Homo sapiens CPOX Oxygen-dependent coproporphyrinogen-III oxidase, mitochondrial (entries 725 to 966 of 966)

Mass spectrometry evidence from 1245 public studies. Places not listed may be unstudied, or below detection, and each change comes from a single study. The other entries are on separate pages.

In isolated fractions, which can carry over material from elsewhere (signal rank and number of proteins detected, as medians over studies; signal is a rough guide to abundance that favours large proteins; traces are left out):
  HCT116 cells, cytoplasm [no. 100 of 3000 (2 studies, 29 to 180)]
  MDA-MB-231 cells, membranes [no. 130 of 4300 (1 study)]
  HCT116 cells, culture medium [no. 170 of 2400 (2 studies, 140 to 200)]
  HEK293T cells, mitochondria [no. 250 of 2800 (3 studies, 140 to 260)]
  U2OS cells, mitochondrial membranes [no. 290 of 3600 (1 study)]
  fibroblasts, mitochondria [no. 240 of 2300 (1 study)]
  pancreatic cells, culture medium [no. 97 of 370 (1 study)]
  HCT116 cells, membranes [no. 280 of 3100 (2 studies, 270 to 290)]
  HEK293 cells, mitochondria [no. 320 of 2900 (7 studies, 170 to 540)]
  K562 cells, mitochondria [no. 330 of 3100 (1 study)]
  U2OS cells, mitochondria [no. 270 of 2100 (1 study)]
  MHCCLM3 cells, extracellular vesicles [no. 240 of 1500 (1 study)]
  N/TERT keratinocytes, cell surface [no. 360 of 2800 (1 study)]
  liver, mitochondria [no. 160 of 520 (1 study)]
  HCT116 cells, nucleus [no. 430 of 3500 (3 studies, 92 to 680)]
  MHCC97L cells, extracellular vesicles [no. 280 of 1500 (1 study)]
  HEK293F cells, microsomes [no. 460 of 3500 (1 study)]
  K562 cells, lysosomes [no. 500 of 3700 (1 study)]
  T128 cells, cell surface [no. 430 of 2800 (1 study)]
  U2OS cells, mitochondria-enriched membranes [no. 530 of 3900 (1 study)]
  SH-SY5Y cells, mitochondria [no. 470 of 3000 (1 study)]
  RKO cells, culture medium [no. 420 of 2200 (1 study)]
  engineered vascular tissue, soluble extract [no. 890 of 8100 (1 study)]
  MDA-MB-231 cells, culture medium [no. 530 of 2300 (2 studies, 320 to 740)]
  MIA PaCa-2 cells, soluble fraction [no. 490 of 2000 (1 study)]
  fibroblasts, organelles [no. 930 of 6700 (1 study)]
  IMR-90 cells, soluble fraction [no. 1000 of 7100 (1 study)]
  glioblastoma cells, mitochondria-associated membranes [no. 1100 of 7500 (1 study)]
  engineered vascular tissue, ECM-enriched extract (guanidine) [no. 1100 of 7800 (1 study)]
  K562 cells, lysosomal insoluble fraction [no. 740 of 3600 (1 study)]
  bone marrow mesenchymal stromal cells, culture medium [no. 550 of 1900 (1 study)]
  HEK293 cells, nucleoplasm [no. 800 of 4000 (1 study)]
  glioblastoma cells, culture medium [no. 610 of 2300 (2 studies, 610 to 620)]
  LS1034 cells, culture medium [no. 970 of 5700 (1 study)]
  PC-3 cells, extracellular vesicles [no. 790 of 3600 (1 study)]
  fibroblasts, nucleus [no. 1100 of 6600 (1 study)]
  fibroblasts, organelles (Homo sapiens with Murine respirovirus) [no. 1100 of 6700 (1 study)]
  HEK293F cells, cytoplasm [no. 1000 of 5700 (1 study)]
  HAP1 cells, mitochondria [no. 710 of 2700 (1 study)]
  umbilical vein endothelial cells, mitochondria (Homo sapiens with Acinetobacter baumannii) [no. 690 of 2600 (1 study)]
  PC-3 cells, membranes [no. 940 of 4600 (1 study)]
  fibroblasts, nucleus (Homo sapiens with Murine respirovirus) [no. 1100 of 6600 (1 study)]
  HEK293 cells, soluble fraction [no. 960 of 4300 (1 study)]
  Kelly cells, plasma membrane [no. 860 of 3400 (1 study)]
  LAPC-4 cells, extracellular vesicles [no. 1100 of 5600 (1 study)]
  colorectal cancer organoids, culture medium [no. 960 of 3700 (1 study)]
  foreskin fibroblasts, cytoplasm [no. 1200 of 5900 (1 study)]
  HEK293T cells, REEP5-positive ER membrane vesicles [no. 1000 of 3700 (1 study)]
  MDA-MB-231 cells, cytosol [no. 1100 of 4200 (1 study)]
  SW480 cells, culture medium [no. 1400 of 5100 (1 study)]

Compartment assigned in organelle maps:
  mitochondrion [U2OS cells, Flp-In 293 cells, MRC-5 cells, fibroblasts, HFFF2 cells, liver, HEK293 cells, SGBS adipocytes, THP-1 cells, iNeurons, iPSC-CMs, CFBE41o- cells, A549 cells]

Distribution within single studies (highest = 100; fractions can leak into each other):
  HCC70 cells 100, HCC1954 cells 59, HCC1569 cells 55, SK-BR-3 cells 50, down to HCC1187 cells 39
  SUM149PT cells 100, HCC1143 cells 78, BT-20 cells 75, T47D cells 74, down to HCC38 cells 43
  MDA-MB-231 cells 100, MDA-MB-468 cells 43, HCC1937 cells 31, MDA-MB-453 cells 26, down to HCC2157 cells 19
  RKO cells 100, HT-29 cells 38, induced pluripotent stem cells 32
  EBV B lymphoblastoid cells cell surface 100, RS4;11 cells cell surface 21, REH cells cell surface 14, BEL-1 cells cell surface 8, down to SUP-B15 cells cell surface 7
  HEL92.1.7 cells 100, SET-2 cells 80, SD-1 cells 46, OCI-AML5 cells 43, down to KG-1 cells 12
  COG-LL-356h cells 100, CCRF-HSB-2 cells 94, CCRF-SB cells 89, TALL-104 cells 68, down to COG-LL-402h cells 25
  KYSE-270 cells 100, SU.86.86 cells 55, COR-L24 cells 35, TT cells 24
  CAL-33 cells 100, HEK293T cells 87, SK-N-AS cells 68, Jurkat cells 39
  HCT116 cells 100, HEK293T cells 23, U2OS cells 22, RPE1 cells 17
  Huh7 cells 100, HepG2 cells 92, SNU-182 cells 89, HLF cells 84, down to PH5CH hepatocytes 22
  SK-MEL-2 cells 100, A431 cells 71, NCI-H1975 cells 55, K562 cells 52, down to MCF7 cells 17
  HPAC cells 100, MIA PaCa-2 cells 66, SW1990 cells 49, AsPC-1 cells 32, down to Panc 10.05 cells 31
  Huh7 cells 100, HepG2 cells 92, SNU-182 cells 89, HLF cells 84, down to PH5CH cells 22
  NCI-H1975 cells culture medium 100, NCI-H23 cells culture medium 81, NCI-H1437 cells culture medium 31
  JHOC-5 cells 100, SK-OV-3 cells 87, KURAMOCHI cells 83, ES-2 cells 80, down to NIH:OVCAR-3 cells 34
  bone marrow reticulocytes 100, reticulocytes 3
  fractions of neural stem cells: cytosol 100, whole 97, nucleus 36
  MDA-MB-231 cells 100, MCF10A cells 26, BT-549 cells 1
  fractions of HEK293T cells: REEP5-positive ER membrane vesicles 100, whole 86, microsomes 45
  fractions of HEK293T cells: whole 100, SEC61b-positive ER membrane vesicles 65, microsomes 51
  fractions of MDA-MB-231 cells: motile vesicles 100, blebbisomes 37, large extracellular vesicles 28, small extracellular vesicles 1

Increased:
  human A375 melanoma cells; CR-1-31-B (10 nM, 36 h) vs DMSO: 1.5-fold (n=4)
  human A549 lung carcinoma cells (lysate); actinomycin D + nutlin-3a vs untreated: 2.5-fold (n=3)
  adrenal gland tissue from children; adrenocortical tumour vs normal adrenal tissue: 1.5-fold (n=32)
  primary B cells isolated from human peripheral blood and cultured; EBV infection (4 days) vs uninfected: 2.3-fold (n=3)
  primary B cells isolated from human peripheral blood and cultured; EBV infection (7 days) vs uninfected: 3-fold (n=3)
  primary B cells isolated from human peripheral blood and cultured; EBV infection (14 days) vs uninfected: 4.1-fold (n=3)
  primary B cells isolated from human peripheral blood and cultured; EBV infection (28 days) vs uninfected: 6-fold (n=3)
  chromatin fraction of human BLaER1 cells; 24 h after induction vs uninduced, both DMSO vehicle: 1.5-fold (n=3)
  human bone marrow-derived mesenchymal stromal cells expanded in culture; adipogenic differentiation (14 days) vs undifferentiated: 2.5-fold (n=5)
  human bone marrow reticulocytes vs human circulating reticulocytes isolated from peripheral blood; bone marrow (immature) reticulocytes vs circulating reticulocytes: 37-fold (n=4)
  human C3A hepatocellular carcinoma cells; 3D culture vs 2D culture: 1.5-fold (n=3)
  colon tissue from colorectal cancer patients; colorectal cancer tumor vs adjacent normal tissue: 1.6-fold (n=45)
  cultured human cells; FBL knockdown vs scrambled control, 96 h: 1.4-fold (n=3)
  cultured human cells; STM METTL3 inhibitor vs DMSO: 1.4-fold (n=4)
  human Daoy medulloblastoma cells; LIN28B siRNA vs non-targeting control siRNA: 1.6-fold (n=3)
  adipocytes differentiated in culture from stromal vascular fraction cells of human subcutaneous adipose tissue; rosiglitazone vs solvent control: 2-fold (n=7)
  FACS-sorted erythroid cells from in vitro differentiation of human CD34+ hematopoietic stem and progenitor cells; polychromatophilic stage vs late basophilic stage: 2-fold (n=4)
  patient-derived GNS166 glioma stem cells cultured as adherent neural stem cell cultures; 5 µM FRB44 vs untreated: 1.7-fold (n=4)
  patient-derived GNS166 glioma stem cells cultured as adherent neural stem cell cultures; 5 µM FRB56 vs untreated: 1.7-fold (n=4)
  human GSC456 glioblastoma stem cells; YRDC knockdown vs control knockdown, both in high threonine medium: 1.4-fold (n=4)
  lysosomes purified from human HEK293T cells; LYSET knockout vs wild type: 1.6-fold (n=3)
  CD34-positive hematopoietic stem cells from mobilized peripheral blood of healthy donors, expanded in vitro; 14 days on 2D polystyrene vs day 0: 2.4-fold (n=4)
  CD34-positive hematopoietic stem cells from mobilized peripheral blood of healthy donors, expanded in vitro; 14 days on 3D PDMS scaffolds vs day 0: 3-fold (n=4)
  human hematopoietic stem cells cultured ex vivo; day 11 vs day 7 of culture: 3-fold (n=4)
  human induced pluripotent stem cells undergoing hepatogenic differentiation; day 12 of hepatogenic differentiation vs day 0 undifferentiated: 2-fold (n=4)
  human induced pluripotent stem cells undergoing hepatogenic differentiation; day 12 of HC3X differentiation vs day 0 undifferentiated: 2.6-fold (n=4)
  human induced pluripotent stem cells undergoing hepatogenic differentiation; day 20 of HC3X differentiation vs day 0 undifferentiated: 3.1-fold (n=4)
  human HT-1080 fibrosarcoma cells; miR-940 overexpression vs control pre-miR transfection: 1.7-fold (n=4)
  human IMR-32 neuroblastoma cells stably transduced with shRNA lentivirus; PHLDA1 silencing vs control shRNA: 1.5-fold (n=5)
  NP-40-insoluble fraction of human IMR90 lung fibroblasts; replicative senescent vs proliferative: 2.6-fold (n=4)
  NP-40-insoluble fraction of human IMR90 lung fibroblasts; replicative senescent vs proliferative, both ATP-supplemented: 2.3-fold (n=4)
  induced hepatocytes differentiated from human iPSCs in culture vs human induced pluripotent stem cells; induced hepatocytes vs iPSCs, both control: 1.7-fold (n=5)
  day-12 induced neurons derived from human H9 embryonic stem cells; ATG12 knockout vs wild type: 2.3-fold (n=3)
  small extracellular vesicles from the supernatant of human iPSC-derived astrocytes; JC polyomavirus infection (day 21) vs mock infection: 1.7-fold (n=4)
  small extracellular vesicles from the supernatant of human iPSC-derived astrocytes; JC polyomavirus infection (day 28) vs mock infection: 2.1-fold (n=4)
  human iPSC-derived cardiomyocytes; day 60 vs day 5 of maturation, wild type: 3-fold (n=3)
  human iPSC-derived cardiomyocytes; day 60 vs day 5 of maturation, cTnC D65A mutant: 3.9-fold (n=3)
  human iPSC-derived endothelial cells vs human induced pluripotent stem cells; iPSC-derived endothelial cells (day 21) vs undifferentiated iPSCs: 1.9-fold (n=3)
  human induced pluripotent stem cells differentiated into keratinocytes in culture; day 17 of differentiation vs day 0: 1.8-fold (n=5)
  human Ff-I01 iPSCs differentiated into hepatocyte-like cells in 2D culture; day 13 of differentiation vs day 0 iPSCs: 1.5-fold (n=3)
  human Ff-I01 iPSCs differentiated into hepatocyte-like cells in 2D culture; day 17 of differentiation vs day 0 iPSCs: 3.4-fold (n=2)
  human Ff-I01 iPSCs differentiated into hepatocyte-like cells in 2D culture; day 21 of differentiation vs day 0 iPSCs: 2.2-fold (n=3)
  human K562 cells with SNORD127 gene inactivated; PMA vs untreated, in SNORD127-inactivated cells: 2.3-fold (n=3)
  human K562 cells with SNORD98 gene inactivated; PMA vs untreated, in SNORD98-inactivated cells: 2.4-fold (n=4)
  human K562 cells with SNORD91A gene inactivated; PMA vs untreated, in SNORD91A-inactivated cells: 2.8-fold (n=4)
  human K562 cells; HSP90beta knockout vs empty vector: 1.7-fold (n=5)
  lysosomes isolated by Lyso-IP from human K562 CRISPRi cells (total lysosomal extract); ATP6V1E1 knockdown vs non-targeting control: 1.6-fold (n=3)
  human K562 chronic myeloid leukemia cells and their imatinib-resistant derivative ImR; imatinib vs untreated in K562: 1.3-fold (n=4)
  human KGN granulosa tumor cells; PUM2 siRNA vs non-targeting siRNA: 1.8-fold (n=3)
  membrane proteins from human lung adenocarcinoma cell lines; CL1-5 cell line vs CL1-0 cell line: 2.1-fold (n=3)
  human MCF-7 breast cancer cells FACS-sorted from 3D spheroids; co-culture with neural progenitor cells vs spheroids alone: 1.4-fold (n=4)
  human MDA-MB-231 breast cancer cells; palbociclib (7 days) vs DMSO, in serum-containing medium: 1.9-fold (n=2)
  human MDA-MB-231 breast cancer cells; palbociclib (7 days) vs DMSO, serum-free medium for the last 24 h: 1.9-fold (n=3)
  human MDA-MB-231 breast cancer cells vs human MCF-10A breast epithelial cells; MDA-MB-231 triple-negative breast cancer cells vs non-tumorigenic MCF-10A cells: 3.9-fold (n=9)
  extracellular vesicles secreted by human MOLM-14 acute myeloid leukemia cells; 100 nM crenolanib vs DMSO control: 1.3-fold (n=3)
  formalin-fixed paraffin-embedded pancreas tissue from people; pancreatic ductal adenocarcinoma vs normal: quantified only in ductal adenocarcinoma (n=9)
  human PC3 prostate cancer cells vs human RWPE-1 benign prostate epithelial cells; PC3 prostate cancer cells vs benign RWPE-1 cells, both in MEM: 1.7-fold (n=3)
  human RPTEC/TERT1 renal proximal tubular epithelial cells; FLCN knockout vs FLCN wild-type: 1.5-fold (n=3)
  human SH-SY5Y neuroblastoma cells; retinoic acid in 10% FBS for 6 days vs undifferentiated: 2.3-fold (n=3)
  human SH-SY5Y neuroblastoma cells; retinoic acid then retinoic acid plus TPA in 10% FBS for 6 days vs undifferentiated: 1.9-fold (n=3)
  human SH-SY5Y neuroblastoma cells; differentiation for 10 days vs undifferentiated, wild type: 1.9-fold (n=3)
  human SW620 colorectal cancer cells; oxaliplatin vs untreated, both with scramble siRNA: 2.2-fold (n=3)
  human SW620 colorectal cancer cells; oxaliplatin vs untreated, both with OGT knockdown: 2-fold (n=3)
  PMA-differentiated human THP-1 macrophages; MVA infection (12 h) vs mock-infected (12 h): 1.4-fold (n=2)
  PMA-differentiated human THP-1 macrophages; MVA infection with cytosine arabinoside (12 h) vs mock-infected (12 h): 1.3-fold (n=2)
  human WERI-RB1 retinoblastoma cells; etoposide-resistant WERI-ETOR vs parental WERI-RB1: 2.3-fold (n=5)

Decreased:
  extracellular vesicles released by primary human brain microvascular endothelial cells grown in culture; 50 µM morphine (24 h) vs untreated: 1.8-fold (n=3)
  human BT-549 breast cancer cells vs human MCF-10A breast epithelial cells; BT-549 triple-negative breast cancer cells vs non-tumorigenic MCF-10A cells: 15-fold (n=9)
  human BxPC-3 pancreatic ductal adenocarcinoma cells; RS-35d (20 µM, 24 h) vs DMSO vehicle: 1.8-fold (n=3)
  human cerebral organoids derived from stem cells; day 70 vs day 0 of differentiation: 1.4-fold (n=4)
  human cerebral organoids derived from stem cells; day 120 vs day 0 of differentiation: 1.4-fold (n=4)
  human CHLA-10 Ewing sarcoma cells with doxycycline-inducible EWSR1-FLI1 shRNA; doxycycline-induced EWSR1-FLI1 knockdown vs untreated: 1.6-fold (n=3)
  10-week cortical organoids differentiated from human induced pluripotent stem cells vs human induced pluripotent stem cells (UCLiOO017-A-1 line); cortical organoids (IDMA medium) vs undifferentiated iPSCs: 1.8-fold (n=3)
  10-week cortical organoids differentiated from human induced pluripotent stem cells vs human induced pluripotent stem cells (UCLiOO017-A-1 line); cortical organoids (BrainPhys medium) vs undifferentiated iPSCs: 1.7-fold (n=3)
  human neural stem cells differentiated in culture for 14 days vs human neural stem cells in culture; 14 days of differentiation (PBS) vs undifferentiated: 1.6-fold (n=3)
  human neocortex-derived neuroepithelial stem cell cultures; 120 days of differentiation vs undifferentiated stem cells: 1.8-fold (n=2)
  pan-cytokeratin-positive keratinocytes laser-microdissected from FFPE skin biopsies of people; toxic epidermal necrolysis vs healthy skin: 1.5-fold (n=5)
  human HCT116 colorectal cancer cells; BRG1 knockout after 8 months vs early time point: 1.9-fold (n=2)
  human HCT116 colorectal carcinoma cells; auranofin vs untreated control: 1.7-fold (n=3)
  hepatic progenitor cells (day 9 of differentiation) derived from human embryonic stem cells; HNF4A DNA-binding domain deletion vs wild type, at day 9: 2.3-fold (n=4)
  immature hepatocytes (day 16 of differentiation) derived from human embryonic stem cells; HNF4A DNA-binding domain deletion vs wild type, at day 16: 2.3-fold (n=4)
  human Huh7 hepatoma cells; MERS-CoV infection (24 h) vs mock: 1.7-fold (n=3)
  human hiPSC-derived Ngn2-induced neurons vs human hiPSCs; Ngn2-induced neurons (18 days) vs hiPSCs: 1.8-fold (n=2)
  H9 human embryonic stem cells differentiating into induced neurons by NGN2 induction; day 12 vs day 0 of neuronal differentiation: 1.3-fold (n=2)
  human iPSC-derived NGN2-induced glial-free excitatory neurons (igNeurons) differentiated from iPSCs; 9 days of differentiation vs undifferentiated iPSCs: 1.8-fold (n=3)
  human iPSC-derived cells carrying doxycycline-inducible NGN2, cultured feeder-free; day 7 of neuronal induction vs undifferentiated iPSCs: 2.1-fold (n=3)
  human iPSC-derived cells carrying doxycycline-inducible NGN2, cultured feeder-free; day 14 of neuronal induction vs undifferentiated iPSCs: 2.4-fold (n=3)
  human KOLF2.1J iPSCs differentiated into neurons in culture; day 7 of neuronal differentiation vs undifferentiated iPSCs: 2.1-fold (n=5)
  human KOLF2.1J iPSCs differentiated into neurons in culture; day 10 of neuronal differentiation vs undifferentiated iPSCs: 2-fold (n=5)
  human KOLF2.1J iPSCs differentiated into neurons in culture; day 14 of neuronal differentiation vs undifferentiated iPSCs: 1.9-fold (n=5)
  human KOLF2.1J iPSCs differentiated into neurons in culture; day 21 of neuronal differentiation vs undifferentiated iPSCs: 1.7-fold (n=5)
  human KOLF2.1J iPSCs differentiated into neurons in culture; day 28 of neuronal differentiation vs undifferentiated iPSCs: 1.7-fold (n=5)
  human Ff-I01 iPSCs differentiated into hepatocyte-like cells in 2D culture; day 4 of differentiation vs day 0 iPSCs: 1.6-fold (n=2)
  lysosomes isolated by Lyso-IP from human K562 CRISPRi cells (total lysosomal extract); MYLIP knockdown vs non-targeting control: 1.6-fold (n=3)
  liver tissue from patients with hepatocellular carcinoma; hepatocellular carcinoma tumor vs adjacent non-tumor tissue: 2.3-fold (n=124)
  formalin-fixed paraffin-embedded liver tissue from patients with hepatocellular carcinoma; lymphocyte-rich hepatocellular carcinoma vs adjacent normal tissue: 1.8-fold (n=13)
  immune cell-depleted cell pellets (tumor, hepatocyte and stromal cells) from liver tissue of patients with hepatocellular carcinoma; hepatocellular carcinoma tumor vs adjacent non-tumorous liver: 1.5-fold (n=29)
  RIPA-soluble protein fraction of human liver tissue; severe alcohol-related hepatitis vs healthy liver: 1.6-fold (n=11)
  RIPA-soluble protein fraction of human liver tissue; alcohol-related cirrhosis vs healthy liver: 1.5-fold (n=11)
  human LUHMES cells differentiated towards neurons in culture; day 15 of differentiation vs day 0, wild type: 1.5-fold (n=3)
  human MCF-7 breast cancer cells; FGF2 (24 h) vs control: 1.6-fold (n=3)
  human MDA-MB-231 triple-negative breast cancer cells; TR-57 (150 nM, 48 h) vs DMSO vehicle: 2.3-fold (n=11)
  human MO3.13 oligodendroglial cell line; PMA (96 h) vs untreated: 1.7-fold (n=3)
  human MO3.13 oligodendroglial cell line; PMA vs untreated: 1.5-fold (n=3)
  primary human myotubes differentiated in culture from skeletal muscle myoblasts in serum-free medium; day 10 vs day 1 of differentiation, with IGF1: 1.5-fold (n=4)
  human RD embryonal rhabdomyosarcoma cells; STAU1 knockdown vs control: 1.9-fold (n=3)
  human ReNcell neural stem cells differentiated into neurons; day 3 vs day 0 of neuronal induction, 2D culture: 1.4-fold (n=2)
  human ReNcell neural stem cells differentiated into neurons; day 8 vs day 0 of neuronal induction, 2D culture: 1.6-fold (n=2)
  human ReNcell neural stem cells differentiated into neurons; day 18 vs day 0 of neuronal induction, 2D culture: 1.3-fold (n=2)
  human ReNcell neural stem cells differentiated into neurons; day 3 vs day 0 of neuronal induction, 3D culture: 1.4-fold (n=2); this study has 2 more such comparisons
  primary human retinal endothelial cells; miR-143 mimic vs scrambled control miRNA: 1.5-fold (n=4)
  undifferentiated human THP-1 monocytic cells; 20 nm ammonium gold nanoparticles (15 µg/mL, 24 h) vs untreated: 1.7-fold (n=3)
  human THP-1 cells; Semliki Forest virus infection vs mock: 2.2-fold (n=4)
  human U-2 OS osteosarcoma cells; 32 °C vs 37 °C in CPSF6 knockdown cells: 1.6-fold (n=4)

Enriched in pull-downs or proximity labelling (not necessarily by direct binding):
  anti-FLAG pull-downs from human 293 cells transfected with FLAG-AK2 vs anti-FLAG pull-downs from human 293 cells transfected with empty vector; FLAG-AK2 pull-down vs empty vector pull-down, both SDA crosslinked in cells: 3-fold (n=3)
  pull-downs with NeutrAvidin beads from lysates of human bone marrow stromal cells; heparin pull-down vs biotin alone: quantified only in heparin (n=5)
  anti-FLAG pull-downs from human cultured cells; COA7-Flag pull-down vs wild-type control, Triton X-100: quantified only in COA7-Flag TX (n=3)
  streptavidin pull-downs from human cultured cells expressing BirA*-Flag fusions; PHB2-BirA*-Flag pull-down vs BirA*-Flag alone: 84-fold (n=3)
  anti-FLAG pull-downs from human DU145 cells; SpCas9-Flag pull-down vs negative control pull-down: quantified only in SpCas9-Flag (n=3)
  neutravidin pull-downs of clicked probe-labeled proteins from human epithelial cancer cells; x-alk-IAA probe with UV vs DMSO vehicle: quantified only in x-alk-IAA UV (n=4)
  neutravidin pull-downs of clicked probe-labeled proteins from human epithelial cancer cells; x-alk-IAA probe with UV vs without UV: quantified only in x-alk-IAA UV (n=4)
  immunoprecipitates from parental human HCT116 cells; HUWE1 pull-down vs IgG control, parental cells: 3.4-fold (n=3)
  streptavidin pull-downs of biotinylated proteins from human HCT116 cells expressing endogenous miniTurbo fusions; TOM20-miniTurbo BioID vs CPT1A-miniTurbo BioID control: 6.3-fold (n=2)
  immunoprecipitates from human HCT116 colon carcinoma cells; anti-p62 immunoprecipitation vs IgG control, trisomy 13 cells with bafilomycin A1: quantified only in 13/3 p62 BafA1 (n=4)
  anti-FLAG pull-downs of mitochondria from human HEK293 Flp-In T-REx cells; FLAG-TOM20 pull-down vs control pull-down: 3.2-fold (n=4)
  anti-HA immunoprecipitates from human HEK293 Flp-In T-REx cells lysed under denaturing conditions; HA-ALR pull-down vs mock pull-down: quantified only in ALR-HA (n=4)
  Strep affinity purifications from human HEK293 Flp-In T-REx cells lysed under denaturing conditions; Strep-ALR pull-down vs control pull-down: quantified only in ALR-Strep (n=4)
  anti-HA pull-downs from human HEK293 cells; CPOX-HA pull-down vs mock: 57-fold (n=4)
  streptavidin pull-downs from human HEK293T cell lysate; Ap3A photoaffinity probe vs control compound con-1: quantified only in Ap3A probe (n=3)
  streptavidin pull-downs from human HEK293T cell lysate; Ap3A photoaffinity probe with UV vs without UV: quantified only in Ap3A probe (n=3)
  anti-FLAG pull-downs from human HEK293T cells transfected with FLAG-tagged YARS1 vs anti-FLAG pull-downs from human HEK293T cells transfected with FLAG tag only; FLAG-YARS1 pull-down vs FLAG tag alone: quantified only in FLAG-YARS1 (n=3)
  streptavidin pull-downs from methanol-fixed human HEK293T cells expressing profilin 1 variants, labelled in trans with antibody-APEX2; SunTag-tagged PFN1 C71G vs untagged PFN1 C71G: 2.2-fold (n=3)
  anti-FLAG pull-downs from human HEK293T cells; NUDT5-3xFlag pull-down vs untagged control pull-down: 2.2-fold (n=3, technical repeats)
  anti-FLAG pull-downs from human HEK293T cells; NUDT5 Y74F-3xFlag pull-down vs untagged control pull-down: 2.3-fold (n=3, technical repeats)
  anti-His pull-downs from human HEK293T Flp-In T-REx cells after DSP cross-linking and digitonin lysis; AFG3L2-His pull-down vs cells without His-tagged bait: 5.4-fold (n=4)
  anti-His pull-downs from human HEK293T Flp-In T-REx cells after DSP cross-linking and digitonin lysis; AFG3L2 E408Q-His pull-down vs cells without His-tagged bait: 4.8-fold (n=4)
  anti-HSP27 immunoprecipitations from human LNCaP prostate cancer cells; HSP27 immunoprecipitation vs beads-only control: 2-fold (n=3)
  XO44 probe pull-downs from human MV4-11 cells; 1 µM XO44 probe vs no probe (DMSO only): 3.2-fold (n=2)
  KMT2A-rearranged B-cell precursor acute lymphoblastic leukemia patient-derived xenograft cells isolated from spleens of NSG mice; surface biotinylation pull-down vs non-biotinylated control: quantified only in Biotinylated (n=11)
  anti-GFP pull-downs from human U2OS cells; GFP-VPS4a pull-down vs GFP control pull-down: quantified only in VPS4a bait (n=3)

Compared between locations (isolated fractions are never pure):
  Homo sapiens; embryonal carcinoma cells vs foreskin fibroblasts: 1.6-fold lower (n=3)
  Homo sapiens; blood outgrowth endothelial cells vs umbilical vein endothelial cells, both untreated: 1.6-fold higher (n=3)
  Homo sapiens CD4+ T cells; membrane/organelle fraction vs cytosol, resting cells: 4.9-fold higher (n=3)
  Homo sapiens cultured cells; nucleus vs cytoplasm in mock-infected cells: 20-fold lower (n=4)
  conditioned medium of human DiFi colorectal cancer cells; supermeres vs extracellular vesicle pellet, 2D culture: quantified only in Supermere 2D (n=3)
  Homo sapiens; fibroblasts vs iPSCs: 1.3-fold higher (n=3)
  Homo sapiens; HCT116 vs HCT15 cells, both with BSA vehicle: 6.1-fold higher (n=6)
  Homo sapiens HEK293F cells; nuclear fraction vs cytoplasmic fraction: 2.9-fold lower (n=4)
  human HEK293T cells expressing cleavable epitope-tagged REEP5; microsomes vs cell lysate: 2-fold lower (n=3)
  human HEK293T cells expressing cleavable epitope-tagged SEC61b; microsomes vs cell lysate: 2.1-fold lower (n=3)
  Homo sapiens; HepG2 cells vs PH5CH hepatocytes: 4-fold higher (n=3)
  Homo sapiens; HUVECs vs iPSCs: 1.8-fold higher (n=3)
  extracellular vesicles from conditioned medium of human Jurkat cells; 100,000 g pellet vs 10,000 g pellet: 3.2-fold lower (n=3)
  Homo sapiens; KURAMOCHI vs NIHOVCAR3 cells: 2.4-fold higher (n=6)
  Homo sapiens; KURAMOCHI vs CAOV3 cells: 2.1-fold higher (n=6)
  Homo sapiens; liver sinusoidal endothelial cells vs hepatocytes: 4.5-fold lower (n=3)
  extracellular vesicles from human MDA-MB-231 breast cancer cells; MoVes vs small EVs: 79-fold higher (n=3)
  human neural stem cells; nucleus vs whole cell input: 2.8-fold lower (n=4)
  human neural stem cells; nucleus vs cytosol: 2.8-fold lower (n=4)
  Homo sapiens; ductal organoids vs exocrine tissue: 5.2-fold higher (n=2)
  Homo sapiens; PC3 vs 22RV1 cells, both vehicle controls in full medium: 2.2-fold higher (n=2)
  Homo sapiens; regulatory T cells vs conventional CD4+ T cells: 1.9-fold higher (n=3)
  Homo sapiens; RKO cells vs iPSCs: 3.1-fold higher (n=3)
  Homo sapiens cell surface; RS4;11 B-ALL cells vs EBV B lymphoblastoid cells: 4.9-fold lower (n=3)
  Homo sapiens trophectoderm stem cells; extracellular vesicles vs whole cell lysate: 4-fold lower (n=6)

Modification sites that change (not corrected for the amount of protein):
  S112 phosphorylation (P36551): human MM.1S multiple myeloma cells; 18 nM carfilzomib (24 h) vs DMSO: 13-fold higher (n=3)
  S416 phosphorylation (P36551): human cardiac myocytes (HCM) in culture; 10% serum (10 min) vs untreated: 2.7-fold lower (n=4)
  S416 phosphorylation (P36551): human DLD-1 cells; 10% serum (10 min) vs untreated: 1.8-fold lower (n=4)
  S416 phosphorylation (P36551): human MIA PaCa-2 cells; 10% serum (10 min) vs untreated: 17-fold lower (n=4)